## Protein content of rat spleen measured by Zeno SWATH DIA (1 to 524 of 2624)

Fresh-frozen rat spleen was digested into peptides and analysed by micro-flow liquid chromatography with data-independent acquisition (Zeno SWATH) on a ZenoTOF 7600. The same digest was injected repeatedly as part of a method comparison across rat organs, and proteins were quantified with DIA-NN.

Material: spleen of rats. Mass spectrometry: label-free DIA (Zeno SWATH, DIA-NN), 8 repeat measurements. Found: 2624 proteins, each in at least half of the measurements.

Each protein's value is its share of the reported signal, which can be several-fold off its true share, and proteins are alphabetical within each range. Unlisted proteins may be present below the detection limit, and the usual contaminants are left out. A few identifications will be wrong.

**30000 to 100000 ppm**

| gene name | description |
| --- | --- |
| H3-3b | Histone H3.3 |

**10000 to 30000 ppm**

| id | name |
| --- | --- |
| Actb/Actg1 | Actin, cytoplasmic 1 |
| H1-4 | Histone H1.4 |
| H2ac18 | Histone H2A type 2-A |
| H2bc1 | Histone H2B type 1-A |
| H4c2 | Histone H4 |
| Hbb | Hemoglobin subunit beta-1 |
| P11517 | Hemoglobin subunit beta-2 |
| Q00715 | Histone H2B type 1 |
| Tpm3 | Tropomyosin alpha-3 chain |
| Tpm4 | Tropomyosin alpha-4 chain |

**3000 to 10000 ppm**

| gene | name |
| --- | --- |
| Actn4 | Alpha-actinin-4 |
| Alb | Albumin |
| Anxa3 | Annexin A3 |
| Ca1 | Carbonic anhydrase 1 |
| Calm1/Calm2/Calm3 | Calmodulin-1 |
| Cfl1 | Cofilin-1 |
| Coro1a | Coronin-1A |
| Cotl1 | Coactosin-like protein |
| Eef1a1 | Elongation factor 1-alpha 1 |
| Eno1 | Alpha-enolase |
| H1-5 | Histone H1.5 |
| H2az1 | Histone H2A.Z |
| Hba1 | Hemoglobin subunit alpha-1/2 |
| Hmgb1 | High mobility group protein B1 |
| Hmgb2 | High mobility group protein B2 |
| Hnrnpa2b1 | Heterogeneous nuclear ribonucleoproteins A2/B1 |
| Hnrnpa3 | Heterogeneous nuclear ribonucleoprotein A3 |
| Hsp90ab1 | Heat shock protein HSP 90-beta |
| Hspa8 | Heat shock cognate 71 kDa protein |
| Hspe1 | 10 kDa heat shock protein, mitochondrial |
| Msn | Moesin |
| Myh9 | Myosin-9 |
| Myl6 | Myosin light polypeptide 6 |
| Myl9 | Myosin regulatory light polypeptide 9 |
| Pf4 | Platelet factor 4 |
| Pfn1 | Profilin-1 |
| Ppia | Peptidyl-prolyl cis-trans isomerase A |
| Prdx1 | Peroxiredoxin-1 |
| Rplp2 | Large ribosomal subunit protein P2 |
| S100a9 | Protein S100-A9 |
| Tpm1 | Tropomyosin alpha-1 chain |
| Tubb4b | Tubulin beta-4B chain |
| Vim | Vimentin |
| Ywhae | 14-3-3 protein epsilon |

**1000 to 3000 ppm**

| symbol | description |
| --- | --- |
| A1i3 | Alpha-1-inhibitor 3 |
| Actn1 | Alpha-actinin-1 |
| Actr2 | Actin-related protein 2 |
| Actr3 | Actin-related protein 3 |
| Ahcy | Adenosylhomocysteinase |
| Aldoa | Fructose-bisphosphate aldolase A |
| Anp32a | Acidic leucine-rich nuclear phosphoprotein 32 family member A |
| Anxa1 | Annexin A1 |
| Anxa6 | Annexin A6 |
| Arhgdia | Rho GDP-dissociation inhibitor 1 |
| Arpc2 | Actin-related protein 2/3 complex subunit 2 |
| Arpc5 | Actin-related protein 2/3 complex subunit 5 |
| Atox1 | Copper transport protein ATOX1 |
| Atp5f1a | ATP synthase F(1) complex subunit alpha, mitochondrial |
| Atp5f1b | ATP synthase F(1) complex catalytic subunit beta, mitochondrial |
| Ca2 | Carbonic anhydrase 2 |
| Calr | Calreticulin |
| Cap1 | Adenylyl cyclase-associated protein 1 |
| Capza2 | F-actin-capping protein subunit alpha-2 |
| Capzb | F-actin-capping protein subunit beta |
| Ccdc50 | Coiled-coil domain-containing protein 50 |
| Cd36 | Platelet glycoprotein 4 |
| Cd47 | Leukocyte surface antigen CD47 |
| Cdc42 | Cell division control protein 42 homolog |
| Cdk16 | Cyclin-dependent kinase 16 |
| Ckb | Creatine kinase B-type |
| Clic1 | Chloride intracellular channel protein 1 |
| Col1a1 | Collagen alpha-1(I) chain |
| Coro1b | Coronin-1B |
| Crip1 | Cysteine-rich protein 1 |
| Csrp1 | Cysteine and glycine-rich protein 1 |
| Des | Desmin |
| Dpysl2 | Dihydropyrimidinase-related protein 2 |
| Dstn | Destrin |
| Eef1d | Elongation factor 1-delta |
| Eef2 | Elongation factor 2 |
| Eif4a2 | Eukaryotic initiation factor 4A-II |
| Eif5a | Eukaryotic translation initiation factor 5A-1 |
| Erp29 | Endoplasmic reticulum resident protein 29 |
| Fabp4 | Fatty acid-binding protein, adipocyte |
| Fau | Small ribosomal subunit protein eS30 |
| Fga | Fibrinogen alpha chain |
| Flnc | Filamin-C |
| Gapdh | Glyceraldehyde-3-phosphate dehydrogenase |
| Gdi2 | Rab GDP dissociation inhibitor beta |
| Gnai2 | Guanine nucleotide-binding protein G(i) subunit alpha-2 |
| Gpx1 | Glutathione peroxidase 1 |
| Gulo | L-gulonolactone oxidase |
| H1-1 | Histone H1.1 |
| H2aj | Histone H2A.J |
| Hint1 | Adenosine 5'-monophosphoramidase HINT1 |
| Hnrnpa1 | Heterogeneous nuclear ribonucleoprotein A1 |
| Hnrnpc | Heterogeneous nuclear ribonucleoprotein C |
| Hnrnpd | Heterogeneous nuclear ribonucleoprotein D0 |
| Hnrnpf | Heterogeneous nuclear ribonucleoprotein F |
| Hnrnph2 | Heterogeneous nuclear ribonucleoprotein H2 |
| Hnrnpk | Heterogeneous nuclear ribonucleoprotein K |
| Hnrnpm | Heterogeneous nuclear ribonucleoprotein M |
| Hnrnpu | Heterogeneous nuclear ribonucleoprotein U |
| Hsp90aa1 | Heat shock protein HSP 90-alpha |
| Hsp90b1 | Endoplasmin |
| Hspa5 | Endoplasmic reticulum chaperone BiP |
| Hspd1 | 60 kDa heat shock protein, mitochondrial |
| Lasp1 | LIM and SH3 domain protein 1 |
| Ldha | L-lactate dehydrogenase A chain |
| Lgals1 | Galectin-1 |
| Lmnb1 | Lamin-B1 |
| Lyz1 | Lysozyme C-1 |
| Macroh2a1 | Core histone macro-H2A.1 |
| Mdh1 | Malate dehydrogenase, cytoplasmic |
| Mdh2 | Malate dehydrogenase, mitochondrial |
| Mif | Macrophage migration inhibitory factor |
| Mt-co2 | Cytochrome c oxidase subunit 2 |
| Ncl | Nucleolin |
| Nme2 | Nucleoside diphosphate kinase B |
| Nono | Non-POU domain-containing octamer-binding protein |
| Npm1 | Nucleophosmin |
| P4hb | Protein disulfide-isomerase |
| Park7 | Parkinson disease protein 7 homolog |
| Pdia3 | Protein disulfide-isomerase A3 |
| Pgk1 | Phosphoglycerate kinase 1 |
| Pkm | Pyruvate kinase PKM |
| Pnp | Purine nucleoside phosphorylase |
| Ppib | Peptidyl-prolyl cis-trans isomerase B |
| Prdx2 | Peroxiredoxin-2 |
| Prdx4 | Peroxiredoxin-4 |
| Psap | Prosaposin |
| Psme1 | Proteasome activator complex subunit 1 |
| Ptges3 | Prostaglandin E synthase 3 |
| Ptms | Parathymosin |
| Rac1 | Ras-related C3 botulinum toxin substrate 1 |
| Rad50 | DNA repair protein RAD50 |
| Ran | GTP-binding nuclear protein Ran |
| Rap1b | Ras-related protein Rap-1b |
| Rhoa | Transforming protein RhoA |
| Rlc-a | Myosin regulatory light chain RLC-A |
| Rpl10 | Large ribosomal subunit protein uL16 |
| Rpl10a | Large ribosomal subunit protein uL1 |
| Rpl11 | Large ribosomal subunit protein uL5 |
| Rpl12 | Large ribosomal subunit protein uL11 |
| Rpl13 | Large ribosomal subunit protein eL13 |
| Rpl14 | Large ribosomal subunit protein eL14 |
| Rpl18 | Large ribosomal subunit protein eL18 |
| Rpl22 | Large ribosomal subunit protein eL22 |
| Rpl23a | Large ribosomal subunit protein uL23 |
| Rpl24 | Large ribosomal subunit protein eL24 |
| Rpl26 | Large ribosomal subunit protein uL24 |
| Rpl35a | Large ribosomal subunit protein eL33 |
| Rpl4 | Large ribosomal subunit protein uL4 |
| Rpl5 | Large ribosomal subunit protein uL18 |
| Rpl6 | Large ribosomal subunit protein eL6 |
| Rpl7a | Large ribosomal subunit protein eL8 |
| Rpl8 | Large ribosomal subunit protein uL2 |
| Rpl9 | Large ribosomal subunit protein uL6 |
| Rps12 | Small ribosomal subunit protein eS12 |
| Rps13 | Small ribosomal subunit protein uS15 |
| Rps19 | Small ribosomal subunit protein eS19 |
| Rps2 | Small ribosomal subunit protein uS5 |
| Rps20 | Small ribosomal subunit protein uS10 |
| Rps21 | Small ribosomal subunit protein eS21 |
| Rps25 | Small ribosomal subunit protein eS25 |
| Rps26 | Small ribosomal subunit protein eS26 |
| Rps27a | Ubiquitin-ribosomal protein eS31 fusion protein |
| Rps28 | Small ribosomal subunit protein eS28 |
| Rps3 | Small ribosomal subunit protein uS3 |
| Rps3a | Small ribosomal subunit protein eS1 |
| Rps6 | Small ribosomal subunit protein eS6 |
| Rps8 | Small ribosomal subunit protein eS8 |
| Rpsa | Small ribosomal subunit protein uS2 |
| RT1-Db1 | Rano class II histocompatibility antigen, D-1 beta chain |
| S100a4 | Protein S100-A4 |
| S100a8 | Protein S100-A8 |
| Set | Protein SET |
| Slc4a1 | Band 3 anion transport protein |
| Sod1 | Superoxide dismutase [Cu-Zn] |
| Srsf2 | Serine/arginine-rich splicing factor 2 |
| Srsf5 | Serine/arginine-rich splicing factor 5 |
| Stmn1 | Stathmin |
| Tagln | Transgelin |
| Tagln2 | Transgelin-2 |
| Taldo1 | Transaldolase |
| Tf | Serotransferrin |
| Tkt | Transketolase |
| Tpi1 | Triosephosphate isomerase |
| Tpm2 | Tropomyosin beta chain |
| Tpt1 | Translationally-controlled tumor protein |
| Tuba1c | Tubulin alpha-1C chain |
| Tuba4a | Tubulin alpha-4A chain |
| Tubb2a | Tubulin beta-2A chain |
| Tubb5 | Tubulin beta-5 chain |
| Txn | Thioredoxin |
| Uba1 | Ubiquitin-like modifier-activating enzyme 1 |
| Ube2n | Ubiquitin-conjugating enzyme E2 N |
| Vat1 | Synaptic vesicle membrane protein VAT-1 homolog |
| Vcl | Vinculin |
| Vcp | Transitional endoplasmic reticulum ATPase |
| Vdac2 | Non-selective voltage-gated ion channel VDAC2 |
| Wdr1 | WD repeat-containing protein 1 |
| Ywhaz | 14-3-3 protein zeta/delta |

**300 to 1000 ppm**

| gene | protein |
| --- | --- |
| A1m | Alpha-1-macroglobulin |
| Acat1 | Acetyl-CoA acetyltransferase, mitochondrial |
| Aco2 | Aconitate hydratase, mitochondrial |
| Acp1 | Low molecular weight phosphotyrosine protein phosphatase |
| Actg2 | Actin, gamma-enteric smooth muscle |
| Ahsg | Alpha-2-HS-glycoprotein |
| Aif1 | Allograft inflammatory factor 1 |
| Ak2 | Adenylate kinase 2, mitochondrial |
| Akr1a1 | Aldo-keto reductase family 1 member A1 |
| Akr1b1 | Aldo-keto reductase family 1 member B1 |
| Aldh2 | Aldehyde dehydrogenase, mitochondrial |
| Aldh9a1 | 4-trimethylaminobutyraldehyde dehydrogenase |
| Ank3 | Ankyrin-3 |
| Anp32b | Acidic leucine-rich nuclear phosphoprotein 32 family member B |
| Anp32e | Acidic leucine-rich nuclear phosphoprotein 32 family member E |
| Anxa2 | Annexin A2 |
| Anxa5 | Annexin A5 |
| Apoa1 | Apolipoprotein A-I |
| Apoe | Apolipoprotein E |
| Aprt | Adenine phosphoribosyltransferase |
| Arf5 | ADP-ribosylation factor 5 |
| Arpc1b | Actin-related protein 2/3 complex subunit 1B |
| Atic | Bifunctional purine biosynthesis protein ATIC |
| Atp1a1 | Sodium/potassium-transporting ATPase subunit alpha-1 |
| Atp2a3 | Sarcoplasmic/endoplasmic reticulum calcium ATPase 3 |
| Atp5f1c | ATP synthase F(1) complex subunit gamma, mitochondrial |
| Atp5f1d | ATP synthase F(1) complex subunit delta, mitochondrial |
| Atp5mf | ATP synthase F(0) complex subunit f, mitochondrial |
| Atp5pd | ATP synthase peripheral stalk subunit d, mitochondrial |
| Atp5pf | ATP synthase peripheral stalk subunit F6, mitochondrial |
| Atp5po | ATP synthase peripheral stalk subunit OSCP, mitochondrial |
| B2m | Beta-2-microglobulin |
| Banf1 | Barrier-to-autointegration factor |
| Bgn | Biglycan |
| Bin1 | Myc box-dependent-interacting protein 1 |
| Blvra | Biliverdin reductase A |
| C1qbp | Complement component 1 Q subcomponent-binding protein, mitochondrial |
| C3 | Complement C3 |
| Cald1 | Non-muscle caldesmon |
| Calu | Calumenin |
| Canx | Calnexin |
| Capg | Macrophage-capping protein |
| Capza1 | F-actin-capping protein subunit alpha-1 |
| Carhsp1 | Calcium-regulated heat stable protein 1 |
| Cat | Catalase |
| Cavin1 | Caveolae-associated protein 1 |
| Cavin2 | Caveolae-associated protein 2 |
| Cct2 | T-complex protein 1 subunit beta |
| Cct3 | T-complex protein 1 subunit gamma |
| Cct4 | T-complex protein 1 subunit delta |
| Cct5 | T-complex protein 1 subunit epsilon |
| Cd2ap | CD2-associated protein |
| Cd44 | CD44 antigen |
| Cd48 | CD48 antigen |
| Cd59 | CD59 glycoprotein |
| Cd74 | H-2 class II histocompatibility antigen gamma chain |
| Cdc37 | Hsp90 co-chaperone Cdc37 |
| Cdk5rap3 | CDK5 regulatory subunit-associated protein 3 |
| Cdv3 | Protein CDV3 homolog |
| Clta | Clathrin light chain A |
| Cltc | Clathrin heavy chain 1 |
| Cmpk1 | UMP-CMP kinase |
| Cndp2 | Cytosolic non-specific dipeptidase |
| Col1a2 | Collagen alpha-2(I) chain |
| Cox4i1 | Cytochrome c oxidase subunit 4 isoform 1, mitochondrial |
| Cox5a | Cytochrome c oxidase subunit 5A, mitochondrial |
| Cox5b | Cytochrome c oxidase subunit 5B, mitochondrial |
| Cox6c2 | Cytochrome c oxidase subunit 6C-2 |
| Cp | Ceruloplasmin |
| Cpox | Oxygen-dependent coproporphyrinogen-III oxidase, mitochondrial |
| Cpq | Carboxypeptidase Q |
| Crip2 | Cysteine-rich protein 2 |
| Crkl | Crk-like protein |
| Cs | Citrate synthase, mitochondrial |
| Csk | Tyrosine-protein kinase CSK |
| Cstb | Cystatin-B |
| Ctsb | Cathepsin B |
| Ctsc | Dipeptidyl peptidase 1 |
| Ctsd | Cathepsin D |
| Ctsz | Cathepsin Z |
| Cttnbp2 | Cortactin-binding protein 2 |
| Cyb5a | Cytochrome b5 |
| Cycs | Cytochrome c, somatic |
| Cyp2b1 | Cytochrome P450 2B1 |
| Dbi | Acyl-CoA-binding protein |
| Dbnl | Drebrin-like protein |
| Dctn2 | Dynactin subunit 2 |
| Ddt | D-dopachrome decarboxylase |
| Ddx39b | Spliceosome RNA helicase Ddx39b |
| Dek | Protein DEK |
| Diaph1 | Protein diaphanous homolog 1 |
| Dlat | Dihydrolipoyllysine-residue acetyltransferase component of pyruvate dehydrogenase complex, mitochondrial |
| Dld | Dihydrolipoyl dehydrogenase, mitochondrial |
| Dlst | Dihydrolipoyllysine-residue succinyltransferase component of 2-oxoglutarate dehydrogenase complex, mitochondrial |
| Dnajc8 | DnaJ homolog subfamily C member 8 |
| Dpy30 | Protein dpy-30 homolog |
| Dpysl3 | Dihydropyrimidinase-related protein 3 |
| Dync1h1 | Cytoplasmic dynein 1 heavy chain 1 |
| Eef1g | Elongation factor 1-gamma |
| Efhd2 | EF-hand domain-containing protein D2 |
| Ehd3 | EH domain-containing protein 3 |
| Eno3 | Beta-enolase |
| Etfa | Electron transfer flavoprotein subunit alpha, mitochondrial |
| Etfb | Electron transfer flavoprotein subunit beta |
| Ezr | Ezrin |
| Fabp5 | Fatty acid-binding protein 5 |
| Fbl | rRNA 2'-O-methyltransferase fibrillarin |
| Fcer1g | High affinity immunoglobulin epsilon receptor subunit gamma |
| Fgb | Fibrinogen beta chain |
| Fgg | Fibrinogen gamma chain |
| Fh | Fumarate hydratase, mitochondrial |
| Fkbp1a | Peptidyl-prolyl cis-trans isomerase FKBP1A |
| Fn1 | Fibronectin |
| Fth1 | Ferritin heavy chain |
| Ftl1 | Ferritin light chain 1 |
| Fubp1 | Far upstream element-binding protein 1 |
| Gda | Guanine deaminase |
| Glo1 | Lactoylglutathione lyase |
| Glod4 | Glyoxalase domain-containing protein 4 |
| Glrx | Glutaredoxin-1 |
| Glrx3 | Glutaredoxin-3 |
| Glud1 | Glutamate dehydrogenase 1, mitochondrial |
| Glul | Glutamine synthetase |
| Gmfg | Glia maturation factor gamma |
| Gnb1 | Guanine nucleotide-binding protein G(I)/G(S)/G(T) subunit beta-1 |
| Gnb2 | Guanine nucleotide-binding protein G(I)/G(S)/G(T) subunit beta-2 |
| Got2 | Aspartate aminotransferase, mitochondrial |
| Gpi | Glucose-6-phosphate isomerase |
| Gsn | Gelsolin |
| Gsta3 | Glutathione S-transferase alpha-3 |
| Gstp1 | Glutathione S-transferase P |
| H1-0 | Histone H1.0 |
| Hadha | Trifunctional enzyme subunit alpha, mitochondrial |
| Hdgf | Hepatoma-derived growth factor |
| Hmbs | Porphobilinogen deaminase |
| Hmox1 | Heme oxygenase 1 |
| Hnrnpdl | Heterogeneous nuclear ribonucleoprotein D-like |
| Hnrnph1 | Heterogeneous nuclear ribonucleoprotein H |
| Hnrnpl | Heterogeneous nuclear ribonucleoprotein L |
| Hp | Haptoglobin |
| Hp1bp3 | Heterochromatin protein 1-binding protein 3 |
| Hpgds | Hematopoietic prostaglandin D synthase |
| Hprt1 | Hypoxanthine-guanine phosphoribosyltransferase |
| Hspa4 | Heat shock 70 kDa protein 4 |
| Hspa9 | Stress-70 protein, mitochondrial |
| Hyou1 | Hypoxia up-regulated protein 1 |
| Iah1 | Isoamyl acetate-hydrolyzing esterase 1 homolog |
| Idh2 | Isocitrate dehydrogenase [NADP], mitochondrial |
| Igh-1a | Ig gamma-2B chain C region |
| Ilk | Scaffold protein ILK |
| Impa1 | Inositol monophosphatase 1 |
| Impdh2 | Inosine-5'-monophosphate dehydrogenase 2 |
| Inpp5d | Phosphatidylinositol 3,4,5-trisphosphate 5-phosphatase 1 |
| Itgb1 | Integrin beta-1 |
| Itgb3 | Integrin beta-3 |
| Khdrbs1 | KH domain-containing, RNA-binding, signal transduction-associated protein 1 |
| Khsrp | Far upstream element-binding protein 2 |
| Kpnb1 | Importin subunit beta-1 |
| Lamp1 | Lysosome-associated membrane glycoprotein 1 |
| Lap3 | Cytosol aminopeptidase |
| Ldhb | L-lactate dehydrogenase B chain |
| Lima1 | LIM domain and actin-binding protein 1 |
| Lmna | Prelamin-A/C |
| Lpp | Lipoma-preferred partner homolog |
| Lrrc59 | Leucine-rich repeat-containing protein 59 |
| Lrrc7 | Leucine-rich repeat-containing protein 7 |
| Lum | Lumican |
| Lyn | Tyrosine-protein kinase Lyn |
| M6pr | Cation-dependent mannose-6-phosphate receptor |
| Map4 | Microtubule-associated protein 4 |
| Mapk14 | Mitogen-activated protein kinase 14 |
| Mat2a | S-adenosylmethionine synthase isoform type-2 |
| Mbnl2 | Muscleblind-like protein 2 |
| Mthfd1 | C-1-tetrahydrofolate synthase, cytoplasmic |
| Mtpn | Myotrophin |
| Mug1 | Murinoglobulin-1 |
| Mvp | Major vault protein |
| Myh11 | Myosin-11 |
| Myl3 | Myosin light chain 3 |
| Nap1l1 | Nucleosome assembly protein 1-like 1 |
| Nasp | Nuclear autoantigenic sperm protein |
| Naxe | NAD(P)H-hydrate epimerase |
| Nedd8 | Ubiquitin-like protein NEDD8 |
| Nucb1 | Nucleobindin-1 |
| Ostf1 | Osteoclast-stimulating factor 1 |
| Pa2g4 | Proliferation-associated protein 2G4 |
| Pabpc1 | Polyadenylate-binding protein 1 |
| Pak2 | Serine/threonine-protein kinase PAK 2 |
| Pcna | Proliferating cell nuclear antigen |
| Pdcd6ip | Programmed cell death 6-interacting protein |
| Pdia4 | Protein disulfide-isomerase A4 |
| Pdia6 | Protein disulfide-isomerase A6 |
| Pdlim1 | PDZ and LIM domain protein 1 |
| Pdlim7 | PDZ and LIM domain protein 7 |
| Pebp1 | Phosphatidylethanolamine-binding protein 1 |
| Pfdn2 | Prefoldin subunit 2 |
| Pgam1 | Phosphoglycerate mutase 1 |
| Pgd | 6-phosphogluconate dehydrogenase, decarboxylating |
| Pgls | 6-phosphogluconolactonase |
| Phb1 | Prohibitin 1 |
| Ppid | Peptidyl-prolyl cis-trans isomerase D |
| Prdx3 | Thioredoxin-dependent peroxide reductase, mitochondrial |
| Prdx5 | Peroxiredoxin-5, mitochondrial |
| Prdx6 | Peroxiredoxin-6 |
| Prorp | Mitochondrial ribonuclease P catalytic subunit |
| Prpf19 | Pre-mRNA-processing factor 19 |
| Prps1 | Ribose-phosphate pyrophosphokinase 1 |
| Psma1 | Proteasome subunit alpha type-1 |
| Psma2 | Proteasome subunit alpha type-2 |
| Psma4 | Proteasome subunit alpha type-4 |
| Psma5 | Proteasome subunit alpha type-5 |
| Psma6 | Proteasome subunit alpha type-6 |
| Psma7 | Proteasome subunit alpha type-7 |
| Psmb1 | Proteasome subunit beta type-1 |
| Psmb10 | Proteasome subunit beta type-10 |
| Psmb9 | Proteasome subunit beta type-9 |
| Psmc3 | 26S proteasome regulatory subunit 6A |
| Psmd10 | 26S proteasome non-ATPase regulatory subunit 10 |
| Psme2 | Proteasome activator complex subunit 2 |
| Ptbp1 | Polypyrimidine tract-binding protein 1 |
| Ptpn6 | Tyrosine-protein phosphatase non-receptor type 6 |
| Ptprc | Receptor-type tyrosine-protein phosphatase C |
| Rab11b | Ras-related protein Rab-11B |
| Rab1A | Ras-related protein Rab-1A |
| Rab5a | Ras-related protein Rab-5A |
| Rab6a | Ras-related protein Rab-6A |
| Rab7a | Ras-related protein Rab-7a |
| Rab8a | Ras-related protein Rab-8A |
| Rack1 | Small ribosomal subunit protein RACK1 |
| Rad23b | UV excision repair protein RAD23 homolog B |
| Rbbp7 | Histone-binding protein RBBP7 |
| Rbmx | RNA-binding motif protein, X chromosome |
| Rnh1 | Ribonuclease inhibitor |
| Rpl13a | Large ribosomal subunit protein uL13 |
| Rpl15 | Large ribosomal subunit protein eL15 |
| Rpl17 | Large ribosomal subunit protein uL22 |
| Rpl19 | Large ribosomal subunit protein eL19 |
| Rpl21 | Large ribosomal subunit protein eL21 |
| Rpl23 | Large ribosomal subunit protein uL14 |
| Rpl27 | Large ribosomal subunit protein eL27 |
| Rpl27a | Large ribosomal subunit protein uL15 |
| Rpl3 | Large ribosomal subunit protein uL3 |
| Rpl31 | Large ribosomal subunit protein eL31 |
| Rpl34 | Large ribosomal subunit protein eL34 |
| Rpl35 | Large ribosomal subunit protein uL29 |
| Rpl36 | Large ribosomal subunit protein eL36 |
| Rpl38 | Large ribosomal subunit protein eL38 |
| Rpl7 | Large ribosomal subunit protein uL30 |
| Rplp0 | Large ribosomal subunit protein uL10 |
| Rps10 | Small ribosomal subunit protein eS10 |
| Rps11 | Small ribosomal subunit protein uS17 |
| Rps14 | Small ribosomal subunit protein uS11 |
| Rps15a | Small ribosomal subunit protein uS8 |
| Rps16 | Small ribosomal subunit protein uS9 |
| Rps17 | Small ribosomal subunit protein eS17 |
| Rps18 | Small ribosomal subunit protein uS13 |
| Rps23 | Small ribosomal subunit protein uS12 |
| Rps27 | Small ribosomal subunit protein eS27 |
| Rps4x | Small ribosomal subunit protein eS4 |
| Rps5 | Small ribosomal subunit protein uS7 |
| Rps7 | Small ribosomal subunit protein eS7 |
| Rps9 | Small ribosomal subunit protein uS4 |
| RT1-Aw2 | Class I histocompatibility antigen, Non-RT1.A alpha-1 chain |
| RT1-Bb | Rano class II histocompatibility antigen, B-1 beta chain |
| S100a11 | Protein S100-A11 |
| S100a6 | Protein S100-A6 |
| Safb | Scaffold attachment factor B1 |
| Sarnp | SAP domain-containing ribonucleoprotein |
| Scg2 | Secretogranin-2 |
| Scp2 | Sterol carrier protein 2 |
| Selenbp1 | Methanethiol oxidase |
| Septin11 | Septin-11 |
| Septin2 | Septin-2 |
| Septin7 | Septin-7 |
| Serbp1 | SERPINE1 mRNA-binding protein 1 |
| Serpina1 | Alpha-1-antiproteinase |
| Serpina3k | Serine protease inhibitor A3K |
| Serpina3l | Serine protease inhibitor A3L |
| Serpinh1 | Serpin H1 |
| Skp1 | S-phase kinase-associated protein 1 |
| Slc25a3 | Solute carrier family 25 member 3 |
| Slc25a5 | ADP/ATP translocase 2 |
| Snd1 | Staphylococcal nuclease domain-containing protein 1 |
| Snrpb | Small nuclear ribonucleoprotein-associated protein B |
| Snu13 | NHP2-like protein 1 |
| Snx3 | Sorting nexin-3 |
| Sorbs2 | Sorbin and SH3 domain-containing protein 2 |
| Spg7 | Mitochondrial inner membrane m-AAA protease component paraplegin |
| Srsf6 | Serine/arginine-rich splicing factor 6 |
| Ssr1 | Translocon-associated protein subunit alpha |
| St13 | Hsc70-interacting protein |
| Stip1 | Stress-induced-phosphoprotein 1 |
| Sub1 | Activated RNA polymerase II transcriptional coactivator p15 |
| Suclg1 | Succinate--CoA ligase [ADP/GDP-forming] subunit alpha, mitochondrial |
| Sumo1 | Small ubiquitin-related modifier 1 |
| Sumo2 | Small ubiquitin-related modifier 2 |
| Syncrip | Heterogeneous nuclear ribonucleoprotein Q |
| Tbca | Tubulin-specific chaperone A |
| Tcea1 | Transcription elongation factor A protein 1 |
| Tcp1 | T-complex protein 1 subunit alpha |
| Thrap3 | Thyroid hormone receptor-associated protein 3 |
| Tmpo | Lamina-associated polypeptide 2, isoform beta |
| Tmsb4x | Thymosin beta-4 |
| Tpp1 | Tripeptidyl-peptidase 1 |
| Trap1 | Heat shock protein 75 kDa, mitochondrial |
| Trim28 | Transcription intermediary factor 1-beta |
| Trmt10c | tRNA methyltransferase 10 homolog C |
| Ttr | Transthyretin |
| Tufm | Elongation factor Tu, mitochondrial |
| Ube2d3 | Ubiquitin-conjugating enzyme E2 D3 |
| Ube2i | SUMO-conjugating enzyme UBC9 |
| Ube2v2 | Ubiquitin-conjugating enzyme E2 variant 2 |
| Vapa | Vesicle-associated membrane protein-associated protein A |
| Vdac1 | Non-selective voltage-gated ion channel VDAC1 |
| Wipf1 | WAS/WASL-interacting protein family member 1 |
| Ybx1 | Y-box-binding protein 1 |
| Ywhab | 14-3-3 protein beta/alpha |
| Ywhag | 14-3-3 protein gamma |
| Ywhah | 14-3-3 protein eta |
| Ywhaq | 14-3-3 protein theta |

Histones lead the list, reflecting the densely packed lymphocytes of the white pulp, and hemoglobin chains and carbonic anhydrase 1 come from red cells filtered in the red pulp. Leukocyte proteins such as coronin-1A and S100-A9 and the platelet chemokine platelet factor 4 are also prominent.